== CipC protein (orf19.2125), Candida albicans ==

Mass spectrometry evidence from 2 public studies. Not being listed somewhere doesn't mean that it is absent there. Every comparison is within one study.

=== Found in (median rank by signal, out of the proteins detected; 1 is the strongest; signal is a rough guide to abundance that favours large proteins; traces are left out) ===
cultured cells — rank 150 of 3300 (1 study)
bone marrow-derived macrophages (Mus musculus with Candida albicans) — rank 2000 of 9300 (1 study)

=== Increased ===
Candida albicans SC5314 cells | YNB-NAG vs YNB minimal medium | 2.6-fold (n=4)

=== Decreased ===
Candida albicans SC5314 cells | Spider medium vs YNB minimal medium | 1.9-fold (n=4)